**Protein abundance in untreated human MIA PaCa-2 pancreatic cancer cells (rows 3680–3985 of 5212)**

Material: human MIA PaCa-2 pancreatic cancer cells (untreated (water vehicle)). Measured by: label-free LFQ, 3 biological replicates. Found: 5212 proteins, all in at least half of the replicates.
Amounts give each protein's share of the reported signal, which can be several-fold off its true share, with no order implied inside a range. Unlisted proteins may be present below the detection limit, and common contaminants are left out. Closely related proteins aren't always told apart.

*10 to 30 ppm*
gene	protein
ABHD12	Lysophosphatidylserine lipase ABHD12
ACSS2	Acetyl-coenzyme A synthetase, cytoplasmic
ADD1	Alpha-adducin
AFG2A	ATPase family gene 2 protein homolog A
AKAP1	A-kinase anchor protein 1, mitochondrial
AKT2	RAC-beta serine/threonine-protein kinase
ALDH5A1	Succinate-semialdehyde dehydrogenase, mitochondrial
ALKBH1	Nucleic acid dioxygenase ALKBH1
ANAPC4	Anaphase-promoting complex subunit 4
ANAPC5	Anaphase-promoting complex subunit 5
AP5Z1	AP-5 complex subunit zeta-1
APOBEC3B	DNA dC->dU-editing enzyme APOBEC-3B
APOL2	Apolipoprotein L2
ARFGAP3	ADP-ribosylation factor GTPase-activating protein 3
ARHGEF18	Rho guanine nucleotide exchange factor 18
ARMC10	Armadillo repeat-containing protein 10
ARMC9	LisH domain-containing protein ARMC9
ASF1B	Histone chaperone ASF1B
ASH2L	Set1/Ash2 histone methyltransferase complex subunit ASH2
ASPH	Aspartyl/asparaginyl beta-hydroxylase
ASPM	Abnormal spindle-like microcephaly-associated protein
ATF2	Cyclic AMP-dependent transcription factor ATF-2
ATR	Serine/threonine-protein kinase ATR
BAG5	BAG family molecular chaperone regulator 5
BDH1	D-beta-hydroxybutyrate dehydrogenase, mitochondrial
BIN3	Bridging integrator 3
BPNT2	Golgi-resident adenosine 3',5'-bisphosphate 3'-phosphatase
BRD3	Bromodomain-containing protein 3
BUB1	Mitotic checkpoint serine/threonine-protein kinase BUB1
CALB2	Calretinin
CASC3	Protein CASC3
CASK	Peripheral plasma membrane protein CASK
CASP6	Caspase-6
CASP7	Caspase-7
CC2D1A	Coiled-coil and C2 domain-containing protein 1A
CC2D1B	Coiled-coil and C2 domain-containing protein 1B
CCDC134	Coiled-coil domain-containing protein 134
CCDC85C	Coiled-coil domain-containing protein 85C
CCNT1	Cyclin-T1
CDC16	Cell division cycle protein 16 homolog
CDC27	Cell division cycle protein 27 homolog
CDC42EP1	Cdc42 effector protein 1
CDC42EP4	Cdc42 effector protein 4
CDC42SE1	CDC42 small effector protein 1
CDK16	Cyclin-dependent kinase 16
CENPF	Centromere protein F
CENPH	Centromere protein H
CENPK	Centromere protein K
CEP250	Centrosome-associated protein CEP250
CETN3	Centrin-3
CGGBP1	CGG triplet repeat-binding protein 1
CHD1L	Chromodomain-helicase-DNA-binding protein 1-like
CHRAC1	Chromatin accessibility complex protein 1
CHUK	Inhibitor of nuclear factor kappa-B kinase subunit alpha
CIAO2A	Cytosolic iron-sulfur assembly component 2A
CLCC1	Chloride channel CLIC-like protein 1
CNOT10	CCR4-NOT transcription complex subunit 10
CNOT3	CCR4-NOT transcription complex subunit 3
COG6	Conserved oligomeric Golgi complex subunit 6
COMMD6	COMM domain-containing protein 6
COMMD9	COMM domain-containing protein 9
COX7A2L	Cytochrome c oxidase subunit 7A2-like, mitochondrial
CRLF3	Cytokine receptor-like factor 3
CST3	Cystatin-C
CTDP1	RNA polymerase II subunit A C-terminal domain phosphatase
CTNNB1	Catenin beta-1
CTTNBP2NL	CTTNBP2 N-terminal-like protein
CUEDC2	CUE domain-containing protein 2
DCK	Deoxycytidine kinase
DCP1A	mRNA-decapping enzyme 1A
DDB2	DNA damage-binding protein 2
DDX19B	ATP-dependent RNA helicase DDX19B
DDX31	ATP-dependent DNA helicase DDX31
DHX37	Probable ATP-dependent RNA helicase DHX37
DHX8	ATP-dependent RNA helicase DHX8
DNAJC3	DnaJ homolog subfamily C member 3
DPH1	2-(3-amino-3-carboxypropyl)histidine synthase subunit 1
DSP	Desmoplakin
ECSIT	Evolutionarily conserved signaling intermediate in Toll pathway, mitochondrial
EHHADH	Peroxisomal bifunctional enzyme
EHMT1	Histone-lysine N-methyltransferase EHMT1
EI24	Etoposide-induced protein 2.4 homolog
EIF4G3	Eukaryotic translation initiation factor 4 gamma 3
EMC2	ER membrane protein complex subunit 2
EMC4	ER membrane protein complex subunit 4
EML2	Echinoderm microtubule-associated protein-like 2
ENOSF1	Mitochondrial enolase superfamily member 1
ERAP1	Endoplasmic reticulum aminopeptidase 1
ERCC3	General transcription and DNA repair factor IIH helicase/translocase subunit XPB
ERF	ETS domain-containing transcription factor ERF
EXOC2	Exocyst complex component 2
EXOC3	Exocyst complex component 3
EXOC4	Exocyst complex component 4
F8A1	40-kDa huntingtin-associated protein
FADD	FAS-associated death domain protein
FASTKD5	FAST kinase domain-containing protein 5, mitochondrial
FOXK2	Forkhead box protein K2
FYTTD1	UAP56-interacting factor
G6PC3	Glucose-6-phosphatase 3
GALK2	N-acetylgalactosamine kinase
GCAT	2-amino-3-ketobutyrate coenzyme A ligase, mitochondrial
GCFC2	Intron Large complex component GCFC2
GEMIN7	Gem-associated protein 7
GEMIN8	Gem-associated protein 8
GGA1	ADP-ribosylation factor-binding protein GGA1
GLRX2	Glutaredoxin-2, mitochondrial
GOLT1B	Vesicle transport protein GOT1B
GPC1	Glypican-1
GPRIN1	G protein-regulated inducer of neurite outgrowth 1
GRAMD1A	Protein Aster-A
GTF2H3	General transcription factor IIH subunit 3
GTF2H4	General transcription factor IIH subunit 4
GTF3C3	General transcription factor 3C polypeptide 3
GTPBP10	GTP-binding protein 10
HACL1	2-hydroxyacyl-CoA lyase 1
HAX1	HCLS1-associated protein X-1
HDAC6	Protein deacetylase HDAC6
HDHD2	Haloacid dehalogenase-like hydrolase domain-containing protein 2
HEATR5B	HEAT repeat-containing protein 5B
HECTD3	E3 ubiquitin-protein ligase HECTD3
HOMER3	Homer protein homolog 3
IFRD1	Interferon-related developmental regulator 1
INPPL1	Phosphatidylinositol 3,4,5-trisphosphate 5-phosphatase 2
ISCA1	Iron-sulfur cluster assembly 1 homolog, mitochondrial
ISCU	Iron-sulfur cluster assembly enzyme ISCU
ITGA5	Integrin alpha-5
ITGB5	Integrin beta-5
ITPK1	Inositol-tetrakisphosphate 1-kinase
KCT2	Keratinocyte-associated transmembrane protein 2
KCTD9	BTB/POZ domain-containing protein KCTD9
KDSR	3-ketodihydrosphingosine reductase
KIAA2013	Uncharacterized protein KIAA2013
KIF22	Kinesin-like protein KIF22
KIFAP3	Kinesin-associated protein 3
KNSTRN	Small kinetochore-associated protein
KTI12	Protein KTI12 homolog
LARP7	La-related protein 7
LMF2	Lipase maturation factor 2
LTV1	Protein LTV1 homolog
LYN	Tyrosine-protein kinase Lyn
MADD	MAP kinase-activating death domain protein
MAEA	E3 ubiquitin-protein transferase MAEA
MAP2K4	Dual specificity mitogen-activated protein kinase kinase 4
MAP3K7	Mitogen-activated protein kinase kinase kinase 7
MAP4K5	Mitogen-activated protein kinase kinase kinase kinase 5
MARS2	Methionine--tRNA ligase, mitochondrial
MAST2	Microtubule-associated serine/threonine-protein kinase 2
MED16	Mediator of RNA polymerase II transcription subunit 16
MED20	Mediator of RNA polymerase II transcription subunit 20
MED22	Mediator of RNA polymerase II transcription subunit 22
MED27	Mediator of RNA polymerase II transcription subunit 27
MED30	Mediator of RNA polymerase II transcription subunit 30
MED6	Mediator of RNA polymerase II transcription subunit 6
MELK	Maternal embryonic leucine zipper kinase
METTL16	RNA N(6)-adenosine-methyltransferase METTL16
MFN2	Mitofusin-2
MGME1	Mitochondrial genome maintenance exonuclease 1
MITD1	MIT domain-containing protein 1
MMAA	Methylmalonic aciduria type A protein, mitochondrial
MMAB	Corrinoid adenosyltransferase MMAB
MPHOSPH8	M-phase phosphoprotein 8
MRGBP	MRG/MORF4L-binding protein
MRPS33	Small ribosomal subunit protein mS33
MSH3	DNA mismatch repair protein Msh3
MTMR12	Myotubularin-related protein 12
MTMR9	Myotubularin-related protein 9
MTRF1L	Peptide chain release factor 1-like, mitochondrial
MTRR	Methionine synthase reductase
NDRG2	Protein NDRG2
NDUFA3	NADH dehydrogenase [ubiquinone] 1 alpha subcomplex subunit 3
NEDD4	E3 ubiquitin-protein ligase NEDD4
NIT1	Deaminated glutathione amidase
NMRAL1	NmrA-like family domain-containing protein 1
NOP9	Nucleolar protein 9
NOPCHAP1	NOP protein chaperone 1
NUBP1	Cytosolic Fe-S cluster assembly factor NUBP1
NUDT15	Nucleotide triphosphate diphosphatase NUDT15
NUMBL	Numb-like protein
NUSAP1	Nucleolar and spindle-associated protein 1
ORC5	Origin recognition complex subunit 5
OSBPL3	Oxysterol-binding protein-related protein 3
P3H4	Endoplasmic reticulum protein SC65
PALM	Paralemmin-1
PALS2	Protein PALS2
PARD3	Partitioning defective 3 homolog
PARL	Presenilin-associated rhomboid-like protein, mitochondrial
PAXBP1	PAX3- and PAX7-binding protein 1
PDPR	Pyruvate dehydrogenase phosphatase regulatory subunit, mitochondrial
PHKA1	Phosphorylase b kinase regulatory subunit alpha, skeletal muscle isoform
PI4K2A	Phosphatidylinositol 4-kinase type 2-alpha
PIP4K2B	Phosphatidylinositol 5-phosphate 4-kinase type-2 beta
PKN1	Serine/threonine-protein kinase N1
PML	Protein PML
POGLUT3	Protein O-glucosyltransferase 3
POLA2	DNA polymerase alpha subunit B
POLR3F	DNA-directed RNA polymerase III subunit RPC6
PPFIA1	Liprin-alpha-1
PPFIBP1	Liprin-beta-1
PPP2R2D	Serine/threonine-protein phosphatase 2A 55 kDa regulatory subunit B delta isoform
PPP2R5A	Serine/threonine-protein phosphatase 2A 56 kDa regulatory subunit alpha isoform
PPP2R5C	Serine/threonine-protein phosphatase 2A 56 kDa regulatory subunit gamma isoform
PRKAB1	5'-AMP-activated protein kinase subunit beta-1
PTGR3	Prostaglandin reductase 3
PTK7	Inactive tyrosine-protein kinase 7
Q6ZSR9	Uncharacterized protein FLJ45252
QSOX2	Sulfhydryl oxidase 2
RAB23	Ras-related protein Rab-23
RAB31	Ras-related protein Rab-31
RAB43	Ras-related protein Rab-43
RABGGTA	Geranylgeranyl transferase type-2 subunit alpha
RAF1	RAF proto-oncogene serine/threonine-protein kinase
RBBP5	Retinoblastoma-binding protein 5
RBBP6	E3 ubiquitin-protein ligase RBBP6
RBFOX2/RBFOX1/RBFOX3	RNA binding protein fox-1 homolog 2
RBKS	Ribokinase
RCL1	RNA 3'-terminal phosphate cyclase-like protein
RDH13	Retinol dehydrogenase 13
REEP4	Receptor expression-enhancing protein 4
REEP6	Receptor expression-enhancing protein 6
RETREG2	Reticulophagy regulator 2
RETREG3	Reticulophagy regulator 3
RFK	Riboflavin kinase
RFX1	MHC class II regulatory factor RFX1
RILPL1	RILP-like protein 1
RMDN1	Regulator of microtubule dynamics protein 1
RMDN3	Regulator of microtubule dynamics protein 3
RPUSD2	Pseudouridylate synthase RPUSD2
RRN3	RNA polymerase I-specific transcription initiation factor RRN3
RSBN1	Lysine-specific demethylase 9
RTN4IP1	NAD(P)H oxidoreductase RTN4IP1, mitochondrial
SAP130	Histone deacetylase complex subunit SAP130
SCFD2	Sec1 family domain-containing protein 2
SCPEP1	Retinoid-inducible serine carboxypeptidase
SDE2	Splicing regulator SDE2
SDHAF2	Succinate dehydrogenase assembly factor 2, mitochondrial
SEC24D	Protein transport protein Sec24D
SEMA3A	Semaphorin-3A
SEMA3C	Semaphorin-3C
SERPINE1	Plasminogen activator inhibitor 1
SETD7	Histone-lysine N-methyltransferase SETD7
SFSWAP	Splicing factor, suppressor of white-apricot homolog
SHTN1	Shootin-1
SIAE	Sialate O-acetylesterase
SLC39A7	Zinc transporter SLC39A7
SLC5A6	Sodium-dependent multivitamin transporter
SMG1	Serine/threonine-protein kinase SMG1
SMG8	Nonsense-mediated mRNA decay factor SMG8
SNX7	Sorting nexin-7
SP3	Transcription factor Sp3
SPAST	Spastin
SPATS2	Spermatogenesis-associated serine-rich protein 2
SPRYD7	SPRY domain-containing protein 7
SPTLC2	Serine palmitoyltransferase 2
SRC	Proto-oncogene tyrosine-protein kinase Src
SRGN	Serglycin
STRIP1	Striatin-interacting protein 1
STX16	Syntaxin-16
SYVN1	E3 ubiquitin-protein ligase synoviolin
TAF10	Transcription initiation factor TFIID subunit 10
TAF6L	TAF6-like RNA polymerase II p300/CBP-associated factor-associated factor 65 kDa subunit 6L
TAF7	Transcription initiation factor TFIID subunit 7
TAMM41	Phosphatidate cytidylyltransferase, mitochondrial
TAP1	Antigen peptide transporter 1
TASOR	Protein TASOR
TASOR2	Protein TASOR 2
TAX1BP1	Tax1-binding protein 1
TBC1D15	TBC1 domain family member 15
TDP2	Tyrosyl-DNA phosphodiesterase 2
TGOLN2	Trans-Golgi network integral membrane protein 2
TMEM11	Transmembrane protein 11, mitochondrial
TMEM167A	Protein kish-A
TMEM30A	Cell cycle control protein 50A
TMUB1	Transmembrane and ubiquitin-like domain-containing protein 1
TNFAIP2	Tumor necrosis factor alpha-induced protein 2
TOM1L1	TOM1-like protein 1
TOP3A	DNA topoisomerase 3-alpha
TOR1A	Torsin-1A
TRAPPC8	Trafficking protein particle complex subunit 8
TRIM47	E3 ubiquitin-protein ligase TRIM47
TSPYL1	Testis-specific Y-encoded-like protein 1
UAP1L1	UDP-N-acetylhexosamine pyrophosphorylase-like protein 1
UBE3A	Ubiquitin-protein ligase E3A
UBP1	Upstream-binding protein 1
UBR1	E3 ubiquitin-protein ligase UBR1
UBXN6	UBX domain-containing protein 6
UFSP2	Ufm1-specific protease 2
UIMC1	BRCA1-A complex subunit RAP80
USP13	Ubiquitin carboxyl-terminal hydrolase 13
USP28	Ubiquitin carboxyl-terminal hydrolase 28
UXT	Protein UXT
VCPIP1	Deubiquitinating protein VCPIP1
VPS36	Vacuolar protein-sorting-associated protein 36
WAC	WW domain-containing adapter protein with coiled-coil
WDR13	WD repeat-containing protein 13
WTAP	Pre-mRNA-splicing regulator WTAP
ZCCHC8	Zinc finger CCHC domain-containing protein 8
ZFP36L1	mRNA decay activator protein ZFP36L1
ZFX/ZFY	Zinc finger X-chromosomal protein
ZFYVE16	Zinc finger FYVE domain-containing protein 16
ZFYVE19	Abscission/NoCut checkpoint regulator
ZNF24	Zinc finger protein 24
ZNF281	Zinc finger protein 281
ZNF451	E3 SUMO-protein ligase ZNF451
ZNF598	E3 ubiquitin-protein ligase ZNF598
ZWINT	Outer kinetochore KNL1 complex subunit ZWINT
ZZEF1	Zinc finger ZZ-type and EF-hand domain-containing protein 1